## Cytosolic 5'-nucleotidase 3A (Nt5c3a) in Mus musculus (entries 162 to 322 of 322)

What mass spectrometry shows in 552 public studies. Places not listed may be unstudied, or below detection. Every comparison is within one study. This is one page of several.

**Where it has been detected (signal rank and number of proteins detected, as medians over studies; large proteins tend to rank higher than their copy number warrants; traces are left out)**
* intestine — no. 3100 of 7800 (2 studies, 2700 to 3600)
* lung fibroblasts — no. 3000 of 7100 (1 study)
* hypothalamus — no. 2800 of 6200 (6 studies, 1500 to 3700)
* γδT17 cells — no. 2800 of 6100 (1 study)
* liver endothelial cells — no. 2300 of 4100 (1 study)
* astrocytes — no. 3000 of 6800 (2 studies, 2100 to 3800)
* ovary — no. 3000 of 6900 (2 studies, 2200 to 3800)
* hematopoietic progenitor cells — no. 3000 of 6600 (1 study)
* cerebrospinal fluid — no. 1900 of 2800 (1 study)
* colon (Mus musculus with Citrobacter rodentium) — no. 2500 of 4700 (1 study)
* retina — no. 2700 of 5300 (8 studies, middle half 2100 to 2900)
* hippocampus — no. 2700 of 5400 (22 studies, middle half 2200 to 3100)
* iKras PDAC cells — no. 2700 of 5100 (1 study)
* bone marrow inflammatory monocytes — no. 3000 of 6700 (1 study)
* naive CD8+ T cells — no. 2600 of 4700 (2 studies, 1500 to 3600)
* thoracic aorta — no. 3300 of 7900 (1 study)
* cerebellum — no. 2900 of 6000 (7 studies, 1900 to 3800)
* BV-2 cells — no. 3200 of 7100 (2 studies, 2900 to 3400)
* macrophages — no. 2800 of 5500 (2 studies, 2500 to 3100)
* pluripotent stem cells — no. 3200 of 7000 (1 study)
* spinal cord — no. 2200 of 3500 (3 studies, 1600 to 2400)
* hepatoma cells — no. 3500 of 8600 (1 study)
* AML12 cells — no. 2400 of 4100 (3 studies, 1600 to 2500)
* cardiac outflow tract — no. 3000 of 6200 (1 study)
* cultured microglia — no. 3200 of 7000 (1 study)
* mini-oocytes — no. 3000 of 6000 (1 study)
* cancer-associated fibroblasts — no. 2900 of 5500 (1 study)
* activated CD4+ T cells — no. 2600 of 4600 (2 studies, 2400 to 2900)
* immortalized macrophages — no. 2700 of 4900 (1 study)
* bEnd.3 cells — no. 2800 of 5300 (2 studies, 2600 to 3100)
* liver-recruited macrophages — no. 2700 of 4600 (1 study)
* immortalized bone marrow-derived macrophages — no. 2700 of 4800 (2 studies, 2300 to 3100)
* small cell lung cancer cells — no. 3100 of 5700 (1 study)
* forepaw — no. 2400 of 3500 (1 study)
* mast cells — no. 3300 of 6600 (1 study)
* intestinal organoids — no. 3000 of 5300 (2 studies, 2900 to 3100)
* back skin — no. 2500 of 3600 (1 study)
* gonadal white adipocytes — no. 3600 of 7600 (1 study)
* brain endothelial cells — no. 3100 of 5500 (3 studies, 2700 to 3200)
* small intestine epithelium — no. 2900 of 4900 (1 study)
* IMG microglial cells — no. 3700 of 7700 (2 studies, 3500 to 3900)
* cortical neurons — no. 3200 of 5800 (6 studies, 2400 to 3600)
* MutuDC cells — no. 3400 of 6400 (1 study)
* round spermatids — no. 3600 of 7000 (1 study)
* anterior presomitic mesoderm — no. 3900 of 7500 (1 study)
* neural stem cells — no. 3700 of 6500 (2 studies, 2800 to 4600)
* C2C12 cells — no. 3900 of 7200 (1 study)
* posterior presomitic mesoderm — no. 4000 of 7400 (1 study)
* thymus — no. 4200 of 7800 (3 studies, 1900 to 4300)
* podocytes — no. 3500 of 5500 (2 studies, 2100 to 4800)
* cortical neurons (Mus musculus with West Nile virus) — no. 3300 of 4800 (1 study)
* embryonic fibroblasts — no. 4000 of 6600 (14 studies, middle half 3200 to 4400)
* somites — no. 4300 of 7500 (1 study)
* neocortex — no. 3600 of 5100 (1 study)
* skin fibroblasts — no. 3700 of 5400 (1 study)
* AML cells — no. 3800 of 5600 (1 study)
* microglia — no. 4200 of 7000 (5 studies, 1500 to 4700)
* muscle stem cells — no. 4200 of 6900 (1 study)
* Th17 cells — no. 4000 of 6000 (1 study)
* embryo — no. 3900 of 5700 (1 study)
* primary myoblasts — no. 4100 of 6000 (1 study)
* hippocampal neurons — no. 4500 of 7300 (2 studies, 4100 to 5000)
* tenocytes — no. 4200 of 6200 (1 study)
* mammary xenograft tumor (Homo sapiens with Mus musculus) — no. 5000 of 8300 (1 study)

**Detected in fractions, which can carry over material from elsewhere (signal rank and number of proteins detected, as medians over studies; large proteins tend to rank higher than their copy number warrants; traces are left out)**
* gastrocnemius muscle, soluble fraction — no. 230 of 4300 (1 study)
* MIN6 cells, culture medium — no. 170 of 1100 (1 study)
* cerebral cortex, cytosol — no. 540 of 8200 (1 study)
* heart left ventricle, soluble fraction — no. 460 of 3800 (1 study)
* skeletal muscle, cytosol — no. 300 of 1500 (1 study)
* heart, membranes — no. 680 of 4900 (1 study)
* skeletal muscle, soluble fraction — no. 630 of 3100 (1 study)
* heart, mitochondria — no. 600 of 2500 (2 studies, 530 to 660)
* cerebral cortex, synaptosomes — no. 1100 of 8100 (1 study)
* hippocampus, cytosol — no. 1100 of 7800 (1 study)
* hippocampus, synaptosomes — no. 1600 of 8100 (1 study)
* kidney, nuclear extract — no. 1500 of 7200 (1 study)
* bone marrow neutrophils, neutrophil extracellular traps — no. 1300 of 4600 (1 study)
* cerebral cortex, synaptoneurosomes — no. 2000 of 8600 (1 study)
* lung, nuclear extract — no. 1900 of 7400 (1 study)
* brain microvessels, microvascular fragments — no. 2200 of 9100 (1 study)
* bone marrow, membranes — no. 2300 of 8900 (1 study)

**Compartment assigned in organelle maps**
* mitochondrion (UniProt gives cytoplasm) — primary neurons
* cytoplasm — liver

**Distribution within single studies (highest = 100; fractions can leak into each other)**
* kidney 100, spleen 86, lung 74, thymus 46
* muscle-tendon junction 100, skeletal muscle 98, tendon 31
* cultured microglia 100, BV-2 cells 91, microglia 26
* heart 100, skeletal muscle 88, bone marrow 52, spleen 42, down to gonadal adipose tissue 12
* sciatic nerve 100, paw skin 88, dorsal root ganglion 30, dorsal spinal cord 18
* fractions of 4T1 cells: blebbisomes 100, 2800 g pellet 63, large extracellular vesicles 48, small extracellular vesicles 37, down to motile vesicles 22

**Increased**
* aorta arch of adult male Ldlr-/- mice | high-fat diet vs normal chow diet | 5.5× (n=5)
* bone marrow-derived macrophages from mice | LPS (24 h) vs untreated, wild type | 1.7× (n=3)
* bone marrow-derived macrophages of C57BL/6 mice differentiated in culture with CSF1 | LPS vs untreated | 11× (n=3)
* bone marrow-derived macrophages differentiated in vitro with M-CSF from C57BL/6J mice | LPS (10 ng/ml, 24 h) vs untreated | 2.3× (n=4)
* flow-sorted bone marrow neutrophils of adult mice | Candida albicans infection (5 days) vs PBS injection | 2.9× (n=3)
* cultured Kras-driven mouse cancer cells (PMXS vector control line) | 24 h starvation vs untreated | 1.4× (n=3)
* immortalized mouse embryonic fibroblasts | Clpp knockout plus Lonp1 knockdown vs control | 1.5× (n=3)
* mouse embryonic stem cell-derived gastruloids | 48 h vs 0 h | 1.6× (n=3)
* immortalized adult-derived mouse microglial (IMG) cells | LPS (24 h) vs untreated, in wild type cells | 1.7× (n=3)
* immortalized mouse macrophages with CRISPR MARCKS knockout | LPS (24 h) vs untreated, in MARCKS knockout cells | 1.7× (n=3)
* mini-gut organoids grown from mouse Lgr5+ intestinal stem cells in Matrigel | differentiated enterocyte-like state (Wnt inhibition with IWP-2) vs crypt-like state (Wnt stimulation with CHIR99021) | 1.8× (n=3)
* mini-gut organoids grown in Matrigel from mouse Lgr5+ intestinal stem cells | differentiated (Wnt inhibition, IWP-2) vs crypt-like (Wnt stimulation, CHIR99021) | 1.7× (n=3)
* cultured mouse keratinocytes co-cultured with dermal fibroblasts | Foxn1 overexpression vs GFP control, both in normoxia | 1.9×
* kidney of C57BL/6J mice | 4 weeks vs 1 week of age | 1.9× (n=10)
* livers of 5-week-old HyD-LIR flox/flox mice | hepatocyte-specific HyD-LIR-Venus expression (Alb-Cre) vs HyD-LIR flox/flox control without Cre | 2.3×
* liver of mice | HPRT1 DsiRNA lipid nanoparticles vs no lipid nanoparticles, wild type | 3.6× (n=3)
* liver of mice | HPRT1 DsiRNA lipid nanoparticles vs no lipid nanoparticles, LDLR knockout | 2.4× (n=3)
* liver of mice | liver-specific Lonp1 knockout vs wild type | 2.2× (n=3)
* cytoplasmic fraction of livers from 3-month-old C57BL/6 mice | hepatocyte-specific Atg7 knockout vs control | 3.7×
* cytoplasmic fraction of livers from 3-month-old C57BL/6 mice | hepatocyte Atg7 knockout with p62 S351A vs control | 2.1×
* mouse macrophages in culture | Neisseria OMVs (50 µg/mL, 24 h) vs PBS | 9× (n=3)
* macrophages differentiated in culture from mouse Hoxb8 progenitors with M-CSF | LPS (100 ng/ml, 24 h) vs untrained | 6× (n=4)
* macrophages differentiated in culture from mouse Hoxb8 progenitors with M-CSF | poly(I:C) (10 µg/ml, 24 h) vs untrained | 7.7× (n=4)
* cultured primary mouse mast cells | IL-4 and IL-33 vs untreated | 1.6× (n=4)
* cultured primary mouse mast cells | IgE, IL-4 and IL-33 vs untreated | 1.5× (n=4)
* MutuDC dendritic cell line from mouse | CpG vs mock | 3.4× (n=3)
* neural stem cells differentiated in culture from mouse E14 embryonic stem cells | Mettl9 knockout vs wild type | 2× (n=3)
* primary hepatocytes isolated from liver of adult male C57BL/6NTac mice and 2D-cultured vs liver of adult male C57BL/6NTac mice | 24 h 2D culture of primary hepatocytes vs whole liver | 4.6× (n=8)
* mouse RAW264.7 macrophage cell line | IFN-γ and LPS (24 h) vs untreated | 3.6× (n=3, technical repeats)
* testes of adult mice | Mov10l1 conditional knockout vs littermate control | 1.7× (n=5)

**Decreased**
* secreted proteins in concentrated culture supernatant of mouse 9091 pancreatic cancer cells | trametinib plus nintedanib (7 days) vs untreated | 1.9× (n=3)
* primary B cells from mouse lymph nodes | activated vs naive | 1.6× (n=3)
* B cells purified from lymph nodes of adult C57BL/6 mice | anti-CD40 + IL-4 (40 h) vs naive | 2× (n=3)
* B cells purified from lymph nodes of adult C57BL/6 mice | anti-IgM (40 h) vs naive | 1.5× (n=3)
* B cells purified from lymph nodes of adult C57BL/6 mice | anti-IgM + anti-CD40 + IL-4 (40 h) vs naive | 1.6× (n=3)
* B cells purified from lymph nodes of adult C57BL/6 mice | anti-IgM + IL-4 (40 h) vs naive | 1.9× (n=3)
* subcellular fractions of mouse Ba/F3 cells expressing FLT3-ITD in the juxtamembrane domain | midostaurin (100 nM, 24 h) vs untreated | 2.1× (n=3)
* membrane fraction of bone marrow cells from INR leukemic mice co-cultured with bone marrow endothelial cells | Compound 27 Elovl1 inhibitor (7 days) vs vehicle | 1.6× (n=3)
* EpCAM+ colonic epithelial cells sorted from distal colon of C57BL/6 mice | wild-type C. rodentium-attached cells (6 dpi) vs uninfected | 4× (n=3)
* EpCAM+ colonic epithelial cells sorted from distal colon of C57BL/6 mice | CRM12 C. rodentium-attached cells (6 dpi) vs uninfected | 3.1× (n=3)
* mouse embryonic fibroblasts and early iPSC colonies during reprogramming with Yamanaka factors | CYLD-deficient vs wild-type, day 4 of reprogramming | 1.6× (n=3)
* mouse E14Tg2a embryonic stem cells | serum/LIF steady state vs 2iL ground state | 2.5× (n=3)
* mouse E14Tg2a embryonic stem cells | 2iL to serum/LIF for 1 day vs 2iL | 2× (n=3)
* hearts of 26-day-old Bud23 fl/fl mice | Bud23 knockout (Mck-Cre) vs Cre-negative littermate control | 1.6× (n=3)
* heart of young mice | cardiac-specific Cox10 knockout vs wild type | 1.3× (n=5)
* mouse Hepa1-6 hepatoma cells | 6-AN/Cys@ZIF-8 (24 h) vs untreated | 1.6× (n=4)
* immortalized bone-marrow-derived macrophages from mice | Pam3CSK4 (100 ng/mL, 6 h) vs untreated | 3.2× (n=3)
* immortalized bone-marrow-derived macrophages from mice | transfected Kdo2-lipid A (1 ng/mL, 24 h) vs untreated | 5.8× (n=3)
* immortalized bone-marrow-derived macrophages from mice | Pam3CSK4 priming then transfected lipid IVa vs untreated | 4.4× (n=3)
* immortalized bone-marrow-derived macrophages from mice | extracellular lipid IVa vs extracellular Kdo2-lipid A (1 ng/mL, 24 h) | 3.7× (n=3)
* intestinal epithelial cells isolated from the colon of mice | wild-type Citrobacter rodentium infection vs uninfected | 2.1× (n=2)
* kidney of adult mice | unilateral ureteral obstruction vs sham operation | 3.2× (n=5)
* Lin-negative leukemia stem cells sorted from spleens of leukemic mice | Slc6a6 (TauT) knockout vs wild type | 1.7× (n=5)
* cytoplasmic fraction of livers from 3-month-old C57BL/6 mice | p62 T352A knock-in vs p62 wild type, both with hepatocyte Atg7 knockout | 2.2×
* right ventricle of mice | Pkp2 conditional knockout vs control | 1.4× (n=5)
* visceral white adipose tissue of adult male C57BL/6 mice | high-fat diet in low responders vs control diet | 16× (n=6)

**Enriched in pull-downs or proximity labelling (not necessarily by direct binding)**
* streptavidin pull-downs of biotin-tetrazine clicked proteins from mouse DC2.4 dendritic cells | 10 µM sterculic acid vs vehicle, both after 100 ng/mL LPS for 24 h | 2× (n=3)

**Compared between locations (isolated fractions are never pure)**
* Mus musculus | cerebellum vs frontal cortex | 1.6× lower (n=8)
* Mus musculus | cTECs vs mTECs | 1.4× lower (n=3)
* Mus musculus | distal vs proximal colon epithelium | 1.7× higher (n=4)
* Mus musculus | dorsal spinal cord vs dorsal root ganglia | 1.7× lower (n=6)
* Mus musculus | kidney vs brain | 1.5× higher (n=2)
* Mus musculus nuclear extract | kidney vs liver, ZT4 | 1.9× higher (n=3)
* Mus musculus nuclear extract | kidney vs liver, ZT7 | 2.1× higher (n=3)
* Mus musculus | lung vs kidney | 1.6× lower (n=3)
* Mus musculus nuclear extract | lung vs liver, ZT7 | 1.9× higher (n=3)
* Mus musculus | pDC vs cDC1 | 2.4× higher (n=4)
* Mus musculus | podocytes vs endothelial cells | 4.4× higher (n=5)
* Mus musculus | outer nuclear layer vs photoreceptor segments, in control mice | 4.2× lower (n=6)
* soleus muscle of mice, dissected into parts | tendon vs central muscle | 3.2× lower (n=4)
* soleus muscle of mice, dissected into parts | tendon vs muscle-tendon junction | 3.4× lower (n=4)
* Mus musculus | thymus vs spleen | 2.1× lower (n=3)